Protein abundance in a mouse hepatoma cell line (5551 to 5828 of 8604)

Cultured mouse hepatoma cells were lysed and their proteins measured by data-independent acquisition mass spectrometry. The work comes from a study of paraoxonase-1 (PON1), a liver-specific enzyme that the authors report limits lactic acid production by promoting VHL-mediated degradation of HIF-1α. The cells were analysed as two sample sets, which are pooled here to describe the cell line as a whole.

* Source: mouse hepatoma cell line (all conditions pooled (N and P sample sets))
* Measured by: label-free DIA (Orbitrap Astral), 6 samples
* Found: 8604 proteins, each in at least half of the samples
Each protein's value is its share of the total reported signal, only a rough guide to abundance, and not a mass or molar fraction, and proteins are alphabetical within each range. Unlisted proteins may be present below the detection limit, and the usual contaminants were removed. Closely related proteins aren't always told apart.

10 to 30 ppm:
* 5031439G07Rik (RIKEN cDNA 5031439G07 gene)
* Abca1 (Phospholipid-transporting ATPase ABCA1)
* Abcf3 (ATP-binding cassette sub-family F member 3)
* Abhd17c (Alpha/beta hydrolase domain-containing protein 17C)
* Acot11 (Acyl-coenzyme A thioesterase 11)
* Acsf3 (Malonate--CoA ligase ACSF3, mitochondrial)
* Ago3 (Protein argonaute-3)
* Akt1 (RAC-alpha serine/threonine-protein kinase)
* Aldh16a1 (Aldehyde dehydrogenase family 16 member A1)
* Aldoc (Fructose-bisphosphate aldolase C)
* Ankmy2 (Ankyrin repeat and MYND domain-containing protein 2)
* Ankrd13a (Ankyrin repeat domain-containing protein 13A)
* Ankrd13c (Ankyrin repeat domain-containing protein 13C)
* Ap1ar (AP1AR)
* Apobec3 (DNA dC->dU-editing enzyme APOBEC-3)
* Arap1 (Arf-GAP with Rho-GAP domain, ANK repeat and PH domain-containing protein 1)
* Arfgap3 (ADP-ribosylation factor GTPase-activating protein 3)
* Armh3 (Armadillo-like helical domain-containing protein 3)
* Arnt (Aryl hydrocarbon receptor nuclear translocator)
* Asb3 (Ankyrin repeat and SOCS box protein 3)
* Atf3 (Cyclic AMP-dependent transcription factor ATF-3)
* Atg12 (Ubiquitin-like protein ATG12)
* Atg2a (Autophagy-related protein 2 homolog A)
* Atm (Serine-protein kinase ATM)
* Bace1 (Beta-secretase 1)
* Baz2b (Bromodomain adjacent to zinc finger domain protein 2B)
* Bcl7b (B-cell CLL/lymphoma 7 protein family member B)
* Bfar (Bifunctional apoptosis regulator)
* Borcs8 (BLOC-1-related complex subunit 8)
* Brca1 (Breast cancer type 1 susceptibility protein homolog)
* Bri3bp (BRI3-binding protein)
* Btd (Biotinidase)
* C2cd2 (C2 domain-containing protein 2)
* Casp1 (Caspase-1)
* Cbfa2t2 (Protein CBFA2T2)
* Ccdc28a (Coiled-coil domain containing 28A)
* Ccdc90b (Coiled-coil domain-containing protein 90B, mitochondrial)
* Ccnb2 (G2/mitotic-specific cyclin-B2)
* Ccnh (Cyclin-H)
* Ccnl2 (Cyclin-L2)
* Ccser2 (Serine-rich coiled-coil domain-containing protein 2)
* Cenpc (Centromere protein C)
* Cenpp (Centromere protein P)
* Cep152 (Centrosomal protein of 152 kDa)
* Cep192 (Centrosomal protein 192)
* Cfap36 (Cilia- and flagella-associated protein 36)
* Cgrrf1 (Cell growth regulator with RING finger domain protein 1)
* Chkb (Choline/ethanolamine kinase)
* Chm (Rab proteins geranylgeranyltransferase component A 1)
* Chmp3 (Charged multivesicular body protein 3)
* Chmp7 (Charged multivesicular body protein 7)
* Churc1 (Protein Churchill)
* Commd2 (COMM domain-containing protein 2)
* Commd6 (COMM domain-containing protein 6)
* Coq8b (Atypical kinase COQ8B, mitochondrial)
* Cox10 (Protoheme IX farnesyltransferase, mitochondrial)
* Creg1 (Protein CREG1)
* Crls1 (Cardiolipin synthase (CMP-forming))
* Crybg3 (Beta-gamma crystallin domain containing 3)
* Cth (Cystathionine gamma-lyase)
* Ctu1 (Cytoplasmic tRNA 2-thiolation protein 1)
* Dcaf6 (DDB1- and CUL4-associated factor 6)
* Dcbld2 (Discoidin, CUB and LCCL domain-containing protein 2)
* Ddx55 (ATP-dependent RNA helicase DDX55)
* Dgke (Diacylglycerol kinase epsilon)
* Dnaaf5 (Dynein axonemal assembly factor 5)
* Dock4 (Dedicator of cytokinesis protein 4)
* Drosha (Ribonuclease 3)
* Dsc2 (Desmocollin-2)
* Dusp11 (RNA/RNP complex-1-interacting phosphatase)
* Dvl2 (Segment polarity protein dishevelled homolog DVL-2)
* Dynlt3 (Dynein light chain Tctex-type 3)
* Dyrk1a (Dual specificity tyrosine-phosphorylation-regulated kinase 1A)
* Edem2 (ER degradation-enhancing alpha-mannosidase-like protein 2)
* Efemp2 (EGF-containing fibulin-like extracellular matrix protein 2)
* Enpp1 (Ectonucleotide pyrophosphatase/phosphodiesterase family member 1)
* Epc2 (Enhancer of polycomb homolog 2)
* Epn1 (Epsin-1)
* Erbb3 (Receptor tyrosine-protein kinase erbB-3)
* Errfi1 (ERBB receptor feedback inhibitor 1)
* Esrp2 (Epithelial splicing regulatory protein 2)
* Evi5 (Ecotropic viral integration site 5 protein)
* Fads2 (Acyl-CoA 6-desaturase)
* Fahd2a (Oxaloacetate tautomerase Fahd2a, mitochondrial)
* Fam135a (Protein FAM135A)
* Fam193a (Protein FAM193A)
* Fam3a (Protein FAM3A)
* Fam89a (Protein FAM89A)
* Fancd2 (Fanconi anemia group D2 protein homolog)
* Fastkd1 (FAST kinase domain-containing protein 1, mitochondrial)
* Fbxl15 (F-box/LRR-repeat protein 15)
* Fbxo30 (F-box only protein 30)
* Fem1b (Protein fem-1 homolog B)
* Fig4 (Polyphosphoinositide phosphatase)
* Fmo1 (Flavin-containing monooxygenase 1)
* Fnip1 (Folliculin-interacting protein 1)
* Folr1 (Folate receptor alpha)
* Fv1 (Friend virus susceptibility protein 1)
* Gabpb2 (GA-binding protein subunit beta-2)
* Galnt4 (Polypeptide N-acetylgalactosaminyltransferase 4)
* Gbe1 (1,4-alpha-glucan-branching enzyme)
* Gdap2 (Ganglioside-induced differentiation-associated protein 2)
* Gkap1 (G kinase-anchoring protein 1)
* Glipr1 (Glioma pathogenesis-related protein 1)
* Glmn (Glomulin)
* Gltp (Glycolipid transfer protein)
* Gnl3l (Guanine nucleotide-binding protein-like 3-like protein)
* Gprc5b (G-protein coupled receptor family C group 5 member B)
* Greb1 (Protein GREB1)
* Gulo (L-gulonolactone oxidase)
* Hbp1 (HMG box-containing protein 1)
* Hivep1 (Zinc finger protein 40)
* Hpf1 (Histone PARylation factor 1)
* Hps6 (BLOC-2 complex member HPS6)
* Igfbp4 (Insulin-like growth factor-binding protein 4)
* Il6ra (Interleukin-6 receptor subunit alpha)
* Ing5 (Inhibitor of growth protein 5)
* Iqgap3 (IQ motif containing GTPase activating protein 3)
* Kansl1 (KAT8 regulatory NSL complex subunit 1)
* Kat14 (Cysteine-rich protein 2-binding protein)
* Kctd18 (Potassium channel tetramerisation domain containing 18)
* Kif13a (Kinesin-like protein KIF13A)
* Klc2 (Kinesin light chain 2)
* Klf4 (Krueppel-like factor 4)
* Kmt2c (Histone-lysine N-methyltransferase 2C)
* Kpna4 (Importin subunit alpha-3)
* Lbp (Lipopolysaccharide-binding protein)
* Lgr4 (Leucine-rich repeat-containing G-protein coupled receptor 4)
* Lrp5 (Low-density lipoprotein receptor-related protein 5)
* Map2k3 (Dual specificity mitogen-activated protein kinase kinase 3)
* Map3k2 (Mitogen-activated protein kinase kinase kinase 2)
* Mapkapk2 (MAP kinase-activated protein kinase 2)
* Marchf6 (E3 ubiquitin-protein ligase MARCHF6)
* Mark3 (MAP/microtubule affinity-regulating kinase 3)
* Mbtd1 (MBT domain-containing protein 1)
* Mea1 (Male-enhanced antigen 1)
* Met (Hepatocyte growth factor receptor)
* Mgrn1 (E3 ubiquitin-protein ligase MGRN1)
* Mier1 (Mesoderm induction early response protein 1)
* Misp3 (MISP family member 3)
* Mms22l (Protein MMS22-like)
* Mrfap1 (MORF4 family-associated protein 1)
* Mrpl20 (Large ribosomal subunit protein bL20m)
* Mrs2 (Magnesium transporter MRS2 homolog, mitochondrial)
* Msantd2 (Myb/SANT-like DNA-binding domain-containing protein 2)
* Mterf2 (Transcription termination factor 2, mitochondrial)
* Mtmr12 (Myotubularin-related protein 12)
* Mtmr14 (Phosphatidylinositol-3,5-bisphosphate 3-phosphatase MTMR14)
* Mtnap1 (Mitochondrial nucleoid-associated protein 1)
* Mtus1 (Microtubule-associated tumor suppressor 1 homolog)
* Mtx3 (Metaxin)
* Nab1 (NGFI-A-binding protein 1)
* Nagpa (N-acetylglucosamine-1-phosphodiester alpha-N-acetylglucosaminidase)
* Ncbp2as2 (RIKEN cDNA 0610012G03 gene)
* Nf2 (Merlin)
* Nfkb1 (Nuclear factor NF-kappa-B p105 subunit)
* Nhej1 (Non-homologous end-joining factor 1)
* Nkd1 (Protein naked cuticle homolog 1)
* Nmt2 (Glycylpeptide N-tetradecanoyltransferase 2)
* Nostrin (Nostrin)
* Nrde2 (Nuclear exosome regulator NRDE2)
* Nsrp1 (Nuclear speckle splicing regulatory protein 1)
* Nt5c2 (Cytosolic purine 5'-nucleotidase)
* Nt5dc1 (5'-nucleotidase domain-containing protein 1)
* Nudt16 (U8 snoRNA-decapping enzyme)
* Oard1 (ADP-ribose glycohydrolase OARD1)
* Oplah (5-oxoprolinase)
* Osbpl1a (Oxysterol-binding protein-related protein 1)
* Pank2 (Pantothenate kinase 2, mitochondrial)
* Papss2 (Bifunctional 3'-phosphoadenosine 5'-phosphosulfate synthase 2)
* Parp14 (Protein mono-ADP-ribosyltransferase PARP14)
* Parp4 (Protein mono-ADP-ribosyltransferase PARP4)
* Pcif1 (mRNA (2'-O-methyladenosine-N(6)-)-methyltransferase)
* Pgpep1 (Pyroglutamyl-peptidase 1)
* Phkb (Phosphorylase b kinase regulatory subunit beta)
* Pias2 (E3 SUMO-protein ligase PIAS2)
* Pigq (Phosphatidylinositol N-acetylglucosaminyltransferase subunit Q)
* Pip4p1 (Type 1 phosphatidylinositol 4,5-bisphosphate 4-phosphatase)
* Plcb1 (1-phosphatidylinositol 4,5-bisphosphate phosphodiesterase beta-1)
* Plekhf1 (Pleckstrin homology domain-containing family F member 1)
* Polr3gl (DNA-directed RNA polymerase III subunit RPC7-like)
* Prkdc (DNA-dependent protein kinase catalytic subunit)
* Prpsap2 (Phosphoribosyl pyrophosphate synthase-associated protein 2)
* Ptpn12 (Tyrosine-protein phosphatase non-receptor type 12)
* Q3U6N9 (UPF0488 protein C8orf33 homolog)
* Q9CWB7 (Glutaredoxin-like protein C5orf63 homolog)
* Rab7b (Ras-related protein Rab-7b)
* Rad9a (Cell cycle checkpoint control protein RAD9A)
* Raf1 (RAF proto-oncogene serine/threonine-protein kinase)
* Rapgef3 (Rap guanine nucleotide exchange factor 3)
* Rapgef6 (Rap guanine nucleotide exchange factor 2)
* Rb1 (Retinoblastoma-associated protein)
* Rbis (Ribosomal biogenesis factor)
* Rbl1 (Retinoblastoma-like protein 1)
* Rbm15b (Putative RNA-binding protein 15B)
* Rdh14 (Retinol dehydrogenase 14)
* Rexo1 (RNA exonuclease 1 homolog)
* Rftn1 (Raftlin)
* Rlim (E3 ubiquitin-protein ligase RLIM)
* Rnaseh1 (Ribonuclease H1)
* Rnaset2a/Rnaset2b (Ribonuclease T2-A)
* Rnf169 (E3 ubiquitin-protein ligase RNF169)
* Rrm2 (Ribonucleoside-diphosphate reductase subunit M2)
* Sbf1 (Myotubularin-related protein 5)
* Shpk (Sedoheptulokinase)
* Shprh (E3 ubiquitin-protein ligase SHPRH)
* Sinhcaf (SIN3-HDAC complex-associated factor)
* Sirt2 (NAD-dependent protein deacetylase sirtuin-2)
* Slc16a12 (Monocarboxylate transporter 12)
* Slc25a19 (Mitochondrial thiamine pyrophosphate carrier)
* Slc25a26 (Mitochondrial S-adenosylmethionine carrier protein)
* Slc39a13 (Zinc transporter ZIP13)
* Slc6a8 (Sodium- and chloride-dependent creatine transporter 1)
* Slc9a6 (Sodium/hydrogen exchanger 6)
* Slf2 (SMC5-SMC6 complex localization factor protein 2)
* Smg7 (Nonsense-mediated mRNA decay factor SMG7)
* Smn1 (Survival motor neuron protein)
* Snx33 (Sorting nexin-33)
* Snx8 (Sorting nexin-8)
* Sp3 (Transcription factor Sp3)
* Spg11 (Spatacsin)
* Sphk2 (Sphingosine kinase 2)
* Sppl2a (Signal peptide peptidase-like 2A)
* Srpk2 (SRSF protein kinase 2)
* Steap3 (Metalloreductase STEAP3)
* Steep1 (STING ER exit protein)
* Supt3 (Transcription initiation protein SPT3 homolog)
* Suv39h1 (Histone-lysine N-methyltransferase SUV39H1)
* Suv39h2 (Histone-lysine N-methyltransferase SUV39H2)
* Tarbp1 (tRNA (guanosine(18)-2'-O)-methyltransferase TARBP1)
* Tbc1d22a (TBC1 domain family member 22A)
* Tdg (G/T mismatch-specific thymine DNA glycosylase)
* Tgfbr2 (TGF-beta receptor type-2)
* Tk1 (Thymidine kinase, cytosolic)
* Tmem135 (Transmembrane protein 135)
* Tmem143 (Transmembrane protein 143)
* Tmem94 (Transmembrane protein 94)
* Tnfaip1 (BTB/POZ domain-containing adapter for CUL3-mediated RhoA degradation protein 2)
* Topbp1 (DNA topoisomerase 2-binding protein 1)
* Topors (E3 ubiquitin-protein ligase Topors)
* Tra2b (Transformer-2 protein homolog beta)
* Trappc10 (Trafficking protein particle complex subunit 10)
* Trim2 (Tripartite motif-containing protein 2)
* Tsc22d2 (TSC22 domain family protein 2)
* Ttc13 (Tetratricopeptide repeat domain 13)
* Ttc14 (Tetratricopeptide repeat protein 14)
* Ttc7a (Tetratricopeptide repeat protein 7A)
* Ttf1 (Transcription termination factor 1)
* Ttf2 (Transcription termination factor 2)
* Tti1 (TELO2-interacting protein 1 homolog)
* Twnk (Twinkle mtDNA helicase)
* Uba5 (Ubiquitin-like modifier-activating enzyme 5)
* Ube2b (Ubiquitin-conjugating enzyme E2 B)
* Usp33 (Ubiquitin carboxyl-terminal hydrolase 33)
* Usp34 (Ubiquitin carboxyl-terminal hydrolase 34)
* Usp53 (Ubiquitin carboxyl-terminal hydrolase 53)
* Usp6nl (USP6 N-terminal-like protein)
* Utp14b (U3 small nucleolar RNA-associated protein 14 homolog B)
* Vps50 (Syndetin)
* Wbp4 (WW domain-binding protein 4)
* Wdr73 (Integrator complex assembly factor WDR73)
* Wwox (WW domain-containing oxidoreductase)
* Wwp1 (NEDD4-like E3 ubiquitin-protein ligase WWP1)
* Xpo6 (Exportin-6)
* Xylt2 (Xylosyltransferase 2)
* Zbtb4 (Zinc finger and BTB domain-containing protein 4)
* Zcchc9 (Zinc finger CCHC domain-containing protein 9)
* Zdhhc12 (Palmitoyltransferase ZDHHC12)
* Zdhhc17 (Palmitoyltransferase ZDHHC17)
* Zfp180 (Zinc finger protein 180)
* Zfp292 (Zinc finger protein 292)
* Zfp36l2 (mRNA decay activator protein ZFP36L2)
* Zfp62 (Zinc finger protein 62)
* Zfyve9 (Zinc finger FYVE domain-containing protein)
* Zkscan1 (Zinc finger protein with KRAB and SCAN domains 1)
* Zmym3 (Zinc finger MYM-type protein 3)
* Znf319 (Zinc finger protein 319)
* Znf771 (Zinc finger protein 771)